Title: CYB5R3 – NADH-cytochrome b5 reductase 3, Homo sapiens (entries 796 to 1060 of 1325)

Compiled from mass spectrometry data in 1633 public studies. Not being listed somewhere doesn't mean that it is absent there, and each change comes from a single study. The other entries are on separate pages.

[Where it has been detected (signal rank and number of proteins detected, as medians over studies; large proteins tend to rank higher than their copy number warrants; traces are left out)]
- striatum; no. 520 of 840 (1 study)
- CFPAC-1 cells; no. 850 of 2200 (2 studies, 550 to 1100)
- HSB-2 cells; no. 1000 of 3300 (1 study)
- terminal ileum; no. 710 of 1500 (1 study)
- intervertebral disc; no. 680 of 1400 (1 study)
- subplate; no. 530 of 830 (1 study)
- tear fluid; no. 1000 of 3000 (3 studies, 850 to 1100)
- A2780 cells; no. 1600 of 7300 (3 studies, 960 to 4200)
- 1BR3-hTERT cells; no. 1600 of 7400 (1 study)
- RD cells (Homo sapiens with Enterovirus A71); no. 940 of 2600 (1 study)
- tubulointerstitium; no. 660 of 1300 (1 study)
- cortical neurons; no. 860 of 2200 (1 study)
- nasal mucosa; no. 920 of 2400 (2 studies, 320 to 1500)
- LUHMES cells; no. 1300 of 4700 (2 studies, 850 to 1700)
- U937 cells; no. 1400 of 5800 (5 studies, 1300 to 1600)
- LOUCY cells; no. 1100 of 3600 (1 study)
- ACHN cells; no. 1100 of 3400 (1 study)
- KBM-7 cells; no. 1700 of 7500 (1 study)
- giant cell tumor of bone cells; no. 1600 of 7000 (1 study)
- ascending colon; no. 910 of 2300 (1 study)
- MCF7-TR cells; no. 1100 of 3100 (1 study)
- sputum; no. 910 of 2200 (2 studies, 820 to 990)
- MD55A3 cells; no. 1700 of 7700 (1 study)
- NALM-6 cells; no. 1800 of 8100 (1 study)
- LNCaP AI cells; no. 1600 of 6700 (1 study)
- colon organoids; no. 1100 of 3300 (3 studies, 660 to 1300)
- proximal colon; no. 770 of 1600 (1 study)
- neural stem cell spheroids; no. 1000 of 2600 (1 study)
- CCRF-CEM cells; no. 1200 of 3600 (1 study)
- SK-BR-3 cells; no. 1500 of 5600 (3 studies, 880 to 2400)
- ECRF24 cells; no. 1100 of 3300 (1 study)
- SUIT-2.028 cells; no. 830 of 1700 (1 study)
- HPB-ALL cells; no. 1100 of 3200 (1 study)
- NCI-H929 cells; no. 1900 of 8500 (1 study)
- circulating osteoprogenitor cells; no. 1100 of 2900 (1 study)
- OCI-Ly1 cells; no. 1800 of 7900 (1 study)
- LN-18 cells; no. 970 of 2300 (1 study)
- JJN-3 cells; no. 1900 of 8400 (1 study)
- A549 cells (Homo sapiens with Severe acute respiratory syndrome coronavirus 2); no. 1300 of 4100 (4 studies, 670 to 2200)
- intervertebral disc (Homo sapiens with Mycobacterium tuberculosis); no. 770 of 1400 (1 study)
- K029A cells; no. 1700 of 6600 (1 study)
- surgical drain fluid; no. 860 of 1700 (1 study)
- iPSC-derived neural stem cells (Homo sapiens with Dengue virus); no. 820 of 1500 (1 study)
- AMO-1 cells; no. 1500 of 5300 (1 study)
- A431/CCKBR cells; no. 1300 of 3500 (1 study)
- luminal progenitor cells; no. 1600 of 5800 (1 study)
- colon cancer cells; no. 1700 of 6100 (1 study)
- tumor; no. 1700 of 6200 (1 study)
- endometrium; no. 1400 of 4000 (1 study)
- SW48 cells; no. 1300 of 3400 (1 study)
- drain fluid; no. 840 of 1500 (1 study)
- choroid plexus organoids; no. 1800 of 6300 (1 study)
- NLF cells; no. 1300 of 3600 (1 study)
- MCF7 and T47D cells; no. 1900 of 7400 (1 study)
- U1 cells (Homo sapiens with Human immunodeficiency virus 1); no. 1800 of 6400 (1 study)
- B-ALL cells; no. 980 of 1800 (1 study)
- semen; no. 970 of 1800 (1 study)
- saliva (microbial community with Homo sapiens); no. 770 of 1100 (1 study)
- bone marrow leukemic blasts; no. 1100 of 2200 (1 study)
- P12-ICHIKAWA cells; no. 1300 of 3300 (1 study)
- HCC827 cells; no. 1600 of 4500 (2 studies, 410 to 2700)
- KM12L4a cells; no. 1800 of 5600 (1 study)
- urine; no. 1100 of 2300 (1 study)
- intestine; no. 1200 of 2400 (2 studies, 1000 to 1300)
- dorsolateral prefrontal cortex; no. 1300 of 2800 (1 study)
- H292 cells; no. 980 of 1700 (1 study)
- iPSC-derived neural stem cells; no. 920 of 1500 (1 study)
- differentiated SH-SY5Y cells; no. 870 of 1300 (1 study)
- upper respiratory tract swabs (Homo sapiens with Severe acute respiratory syndrome coronavirus 2); no. 830 of 1200 (1 study)
- motor cortex; no. 1300 of 3000 (1 study)
- H9 embryonic stem cells; no. 1600 of 4600 (1 study)
- renal proximal tubular epithelial cells (Homo sapiens with BK polyomavirus); no. 2100 of 7500 (1 study)
- MOLT-16 cells; no. 1400 of 3400 (1 study)
- cancer cell lines; no. 2000 of 6600 (1 study)
- SUIT-2 cells; no. 1200 of 2300 (2 studies, 940 to 1400)
- SW480 and SW620 cells; no. 1500 of 3700 (1 study)
- renal proximal tubular epithelial cells; no. 2200 of 7500 (1 study)
- ovarian clear cell carcinoma cells; no. 2000 of 6100 (1 study)
- pancreatic ductal adenocarcinoma cells; no. 970 of 1400 (1 study)
- hematopoietic stem cells; no. 1500 of 3500 (1 study)
- gingival crevicular fluid (Homo sapiens with microbial community); no. 1300 of 2500 (1 study)
- umbilical cord blood; no. 1200 of 2200 (1 study)
- stem cell-derived cerebral organoids; no. 2000 of 5600 (1 study)
- SCC13 cells; no. 1800 of 4400 (1 study)
- CHP-212 cells; no. 1200 of 1900 (1 study)
- BeWo b30 cells; no. 1700 of 4000 (1 study)
- KM12 cells; no. 2000 of 5500 (2 studies)
- JeKo-1 cells; no. 2100 of 5500 (1 study)
- urothelial cells; no. 2400 of 7500 (1 study)
- RMG-1 cells; no. 1400 of 2500 (1 study)
- bone marrow plasma cells; no. 2000 of 4900 (2 studies, 1000 to 3000)
- VM-Cub-1 cells; no. 1400 of 2400 (1 study)
- HPDE cells; no. 1500 of 2500 (1 study)
- urothelial cells (Homo sapiens with BK polyomavirus); no. 2500 of 7500 (1 study)
- SK-N-SH cells (Homo sapiens with Severe acute respiratory syndrome coronavirus 2); no. 2000 of 4600 (1 study)
- MOLT-4 cells; no. 2300 of 5600 (2 studies, 1800 to 2700)
- differentiated neurons; no. 1700 of 3200 (1 study)
- LM2 cells; no. 2900 of 7400 (1 study)
- embryoid bodies; no. 3600 of 7200 (1 study)
- HaCaT cells (Homo sapiens with Human alphaherpesvirus 1); no. 3600 of 5800 (1 study)

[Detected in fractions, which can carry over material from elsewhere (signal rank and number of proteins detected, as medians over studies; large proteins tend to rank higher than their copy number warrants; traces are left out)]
- THP-1 macrophages, lipid droplets; no. 8 of 1600 (1 study)
- SUM159PT cells, lipid droplets; no. 8 of 620 (1 study)
- fibroblasts, mitochondria-enriched membranes; no. 23 of 3100 (1 study)
- NB-EBC1 cells, plasma membrane; no. 30 of 5000 (1 study)
- fibroblasts, mitochondria; no. 22 of 2300 (1 study)
- adipocytes, extracellular vesicles; no. 16 of 920 (1 study)
- lung adenocarcinoma cell lines, membranes; no. 27 of 2200 (1 study)
- Kelly cells, plasma membrane; no. 34 of 3400 (1 study)
- HEK293T cells, SEC61b-positive ER membrane vesicles; no. 29 of 1700 (1 study)
- myoblasts, membranes; no. 40 of 3000 (1 study)
- SK-N-BE(2)-C cells, plasma membrane; no. 63 of 4900 (1 study)
- engineered vascular tissue, soluble extract; no. 81 of 8100 (1 study)
- P493-6 cells, membranes; no. 50 of 2700 (1 study)
- MRC-5 cells, membranes; no. 43 of 1800 (2 studies, 39 to 47)
- NLF cells, plasma membrane; no. 68 of 4300 (1 study)
- IMR-90 cells, soluble fraction; no. 91 of 7100 (1 study)
- cerebral cortex, microvessels; no. 86 of 6100 (1 study)
- neuroblastoma xenograft, plasma membrane; no. 77 of 4300 (1 study)
- glioblastoma cells, mitochondria-associated membranes; no. 110 of 7500 (1 study)
- IMR-5 cells, plasma membrane; no. 86 of 4500 (1 study)
- liver, microsomes; no. 82 of 3800 (1 study)
- retina, RIPA buffer extract; no. 92 of 4600 (1 study)
- dermal fibroblasts, extracellular matrix; no. 57 of 1400 (1 study)
- SH-SY5Y cells, plasma membrane; no. 110 of 4600 (1 study)
- trophectoderm stem cells, nanovesicles; no. 75 of 2100 (1 study)
- NBL-S cells, plasma membrane; no. 120 of 4800 (1 study)
- N/TERT keratinocytes, cell surface; no. 89 of 2800 (1 study)
- SK-N-AS cells, plasma membrane; no. 120 of 4400 (1 study)
- HEK293 cells, mitochondria; no. 99 of 3100 (6 studies, 61 to 250)
- HEK293F cells, microsomes; no. 110 of 3500 (1 study)
- vascular smooth muscle cells, extracellular vesicles; no. 110 of 3900 (1 study)
- engineered vascular tissue, ECM-enriched extract (guanidine); no. 160 of 7800 (1 study)
- SHEP21N cells, membranes; no. 100 of 3200 (1 study)
- Ewing sarcoma xenograft tumors, plasma membrane (Homo sapiens with Mus musculus); no. 82 of 1800 (1 study)
- HCT116 cells, mitochondria; no. 100 of 2700 (1 study)
- metastatic melanoma tissue, extracellular vesicles; no. 150 of 6000 (1 study)
- breast adipose tissue, extracellular vesicles; no. 95 of 2300 (1 study)
- fetal cortex cerebroids, insoluble extracellular matrix fraction; no. 110 of 2500 (1 study)
- umbilical vein endothelial cells, mitochondria; no. 120 of 2900 (1 study)
- U2OS cells, mitochondrial membranes; no. 130 of 3600 (1 study)
- ARPE-19 cells, late endosomes; no. 110 of 2400 (1 study)
- retinal pigment epithelium, mitochondria-enriched fraction; no. 140 of 4100 (1 study)
- foreskin fibroblasts, cytoplasm; no. 180 of 5900 (1 study)
- brain microvessels, microvessels; no. 94 of 1600 (1 study)
- activated naive B cells, organelles; no. 53 of 470 (1 study)
- lung, soluble fraction; no. 120 of 2300 (1 study)
- adipocytes, mitochondria; no. 120 of 2000 (1 study)
- HEK293T cells, REEP5-positive ER membrane vesicles; no. 160 of 3700 (1 study)
- NGP cells, plasma membrane; no. 200 of 5500 (1 study)
- rhabdomyosarcoma cells, membranes; no. 180 of 4500 (1 study)
- substantia nigra, synaptosomes; no. 89 of 1100 (1 study)
- HEK293T cells, mitochondria; no. 150 of 2800 (3 studies, 87 to 170)
- virions (Human betaherpesvirus 5 with Homo sapiens); no. 140 of 2300 (2 studies, 100 to 180)
- A549 cells, early endosomes (Homo sapiens with Influenza A virus); no. 260 of 7400 (1 study)
- A549 cells, late endosomes (Homo sapiens with Influenza A virus); no. 260 of 7200 (1 study)
- fibroblasts, organelles; no. 250 of 6700 (1 study)
- Caco-2 cells, membranes; no. 160 of 2600 (1 study)
- lung, extracellular vesicles; no. 130 of 1800 (1 study)
- blood plasma, extracellular vesicles; no. 140 of 2000 (4 studies, 57 to 200)
- PC-3 cells, membranes; no. 220 of 4600 (1 study)
- IMR-90 cells, insoluble fraction; no. 290 of 7300 (1 study)
- BJ fibroblasts, protein aggregates; no. 130 of 1500 (1 study)
- U2OS cells, mitochondria; no. 160 of 2100 (1 study)
- brain white matter, myelin; no. 240 of 4600 (1 study)
- spinal cord, synaptoneurosomes; no. 260 of 5500 (1 study)
- fibroblasts, organelles (Homo sapiens with Murine respirovirus); no. 290 of 6700 (1 study)
- IMR-90 cells, lysosomes; no. 130 of 1300 (1 study)
- liver, low-speed pellet; no. 220 of 3600 (1 study)
- cerebrospinal fluid, extracellular vesicles; no. 80 of 470 (1 study)
- lens, urea-insoluble fraction; no. 74 of 400 (1 study)
- U2OS cells, mitochondria-enriched membranes; no. 240 of 3900 (1 study)
- iPSC-derived cortical neurons, insoluble fraction; no. 220 of 3200 (1 study)
- PNT2 cells, membranes; no. 220 of 3000 (1 study)
- carotid atherosclerotic plaque, extracellular vesicles; no. 130 of 980 (2 studies, 83 to 170)
- red blood cells, membranes; no. 120 of 770 (2 studies, 88 to 140)
- umbilical vein endothelial cells, mitochondria (Homo sapiens with Acinetobacter baumannii); no. 210 of 2600 (1 study)
- platelets, extracellular vesicles; no. 120 of 810 (1 study)
- HCT116 cells, nucleus; no. 280 of 4100 (2 studies, 190 to 370)
- MOLM-13 cells, mitochondria; no. 200 of 2100 (1 study)
- pancreatic cancer cell lines, nucleus; no. 240 of 2800 (1 study)
- HEK293 cells, exported nanoparticle-condensate complexes; no. 230 of 2500 (1 study)
- fibroblasts, nucleus (Homo sapiens with Murine respirovirus); no. 400 of 6600 (1 study)
- LAPC-4 cells, extracellular vesicles; no. 370 of 5600 (1 study)
- K562 cells, mitochondria; no. 280 of 3100 (1 study)
- iPSC-derived cardiac fibroblast matrix, decellularized extracellular matrix; no. 380 of 5700 (1 study)
- activated naive B cells, membranes; no. 86 of 290 (1 study)
- endothelial cells, soluble fraction; no. 120 of 530 (1 study)
- fibroblasts, nucleus; no. 420 of 6600 (1 study)
- red blood cells, membrane vesicles; no. 100 of 410 (1 study)
- bone marrow, extracellular vesicles; no. 160 of 950 (1 study)
- trophectoderm stem cells, extracellular vesicles; no. 250 of 2300 (1 study)
- virions (Zaire ebolavirus with Homo sapiens); no. 300 of 3300 (1 study)
- skin, amyloid fibril extract; no. 230 of 1900 (1 study)
- MDS-L cells, nucleus; no. 260 of 2400 (1 study)
- HEK293 cells, soluble fraction; no. 350 of 4300 (1 study)
- MDA-MB-231 cells, membranes; no. 350 of 4300 (1 study)
- SK-BR-3 cells, membranes; no. 270 of 2500 (1 study)
- appendix, lysosome-enriched fraction; no. 250 of 2100 (1 study)
- HAP1 cells, mitochondria; no. 280 of 2700 (1 study)
- HCT116 cells, membranes; no. 300 of 3100 (2 studies, 260 to 340)
- angular gyrus, sarkosyl-insoluble fraction; no. 480 of 7500 (1 study)
- HEK293T cells, lysosomes; no. 300 of 2700 (1 study)
- NCCIT cells, membranes; no. 330 of 3400 (1 study)
- omentum, extracellular matrix; no. 160 of 730 (1 study)
- pancreatic cancer cell lines, cell surface; no. 360 of 3600 (1 study)
- dermis, salt-extractable matrix; no. 150 of 640 (1 study)
- angular gyrus, Sarkosyl-soluble fraction; no. 390 of 4000 (1 study)
- aorta, anion exchange late peak; no. 210 of 1200 (1 study)
- lung, insoluble fraction; no. 230 of 1400 (1 study)
- aorta, whole extract; no. 220 of 1200 (1 study)
- white matter, extracellular vesicles; no. 360 of 3500 (1 study)
- aorta, heparin cation exchange peak; no. 270 of 1900 (1 study)
- ARPE-19 cells, early endosomes; no. 330 of 2600 (1 study)
- induced pluripotent stem cells, mitochondria-enriched membranes; no. 380 of 3300 (1 study)
- MDA-MB-231 cells, extracellular vesicles; no. 300 of 2000 (1 study)
- cerebral cortex, synaptosomes; no. 190 of 840 (1 study)
- skin, cellular extract; no. 260 of 1500 (1 study)
- brain, extracellular matrix; no. 240 of 1200 (1 study)
- SH-SY5Y cells, mitochondria; no. 390 of 3000 (1 study)
- SH-SY5Y cells, extracellular neuromelanin-like granules; no. 320 of 1900 (1 study)
- BEAS-2B cells, cytoplasm; no. 450 of 3800 (1 study)
- aortic valve, extracellular vesicles; no. 220 of 900 (1 study)
- prefrontal cortex, large extracellular vesicles; no. 240 of 1100 (1 study)
- skeletal muscle, mitochondria-enriched fraction; no. 250 of 1100 (1 study)
- HEK293T cells, FUS droplets; no. 370 of 2400 (1 study)
- fetal cortex cerebroids, soluble ECM fraction; no. 400 of 2800 (1 study)
- HepG2 cells, mitochondria; no. 310 of 1700 (1 study)
- MCF7 cells, membrane and organelle fraction; no. 320 of 1800 (1 study)
- platelets, secretome; no. 330 of 1900 (1 study)
- ascites, extracellular vesicles; no. 300 of 1500 (1 study)
- cerebral cortex, sarkosyl-insoluble fraction; no. 340 of 1800 (1 study)
- K562 cells, mitochondria insoluble fraction; no. 410 of 2700 (1 study)
- substantia nigra pars compacta, neuromelanin granules; no. 300 of 1200 (1 study)
- RPE1 cells, DNA-protein cross-links; no. 410 of 2200 (1 study)
- HEK293F cells, cytoplasm; no. 700 of 5700 (1 study)
- aorta, anion exchange early peak; no. 320 of 1200 (1 study)
- HUVEC, extracellular matrix deposit; no. 400 of 1700 (1 study)
- middle frontal gyrus, membranes; no. 400 of 1700 (1 study)
- HT-1197 cells, amyloid fraction; no. 380 of 1500 (1 study)
- PC-3 cells, extracellular vesicles; no. 600 of 3600 (1 study)
- cerebral cortex, synaptoneurosomes; no. 740 of 5400 (1 study)
- NCI-H358 cells in decellularized lung scaffold, extracellular matrix extract (Homo sapiens with Rattus norvegicus); no. 550 of 3000 (1 study)
- HEK293 cells, nucleoplasm; no. 610 of 3700 (2 studies, 510 to 720)
- RT4 cells, amyloid fraction; no. 360 of 1300 (1 study)
- fetal cortex cerebroids, cellular CHAPS-soluble fraction; no. 530 of 2700 (1 study)
- NCI-H358 tumoroids, extracellular matrix extract; no. 520 of 2500 (1 study)
- 16HBE14o- cells, microvesicles; no. 670 of 3800 (1 study)
- SU-DHL-5 cells, chromatin; no. 640 of 3400 (1 study)
- liver, RIPA-soluble fraction; no. 520 of 2200 (1 study)
- foreskin fibroblasts, nucleus; no. 740 of 4500 (1 study)
- HIPEC cells, extracellular vesicles (Homo sapiens with Human betaherpesvirus 5); no. 530 of 2300 (1 study)
- substantia nigra, neuromelanin granules; no. 480 of 1800 (1 study)
- retina, lysis buffer extract; no. 780 of 4400 (1 study)
- HCT116 cells, cytoplasm; no. 610 of 2700 (1 study)
- SiHa cells, cytoplasm; no. 550 of 2200 (1 study)
- HIPEC cells, extracellular vesicles; no. 570 of 2200 (1 study)
- DOK cells, migrasomes; no. 600 of 2300 (1 study)
- Huh7 cells, cytoplasm; no. 960 of 5700 (1 study)
- HEK293F cells, sucrose cushion pellet; no. 570 of 2000 (1 study)
- RPMI 8226 cells, cell surface; no. 740 of 3400 (1 study)
- myeloma plasma cells, cell surface; no. 580 of 2000 (1 study)
- MIA PaCa-2 cells, membranes; no. 610 of 2300 (1 study)
- iPSC-derived astrocytes, extracellular vesicles (Homo sapiens with JC polyomavirus); no. 780 of 3600 (1 study)
- HEK293T cells, microsomes; no. 1000 of 6400 (1 study)
- apoptotic bodies, extracellular vesicles; no. 630 of 2200 (1 study)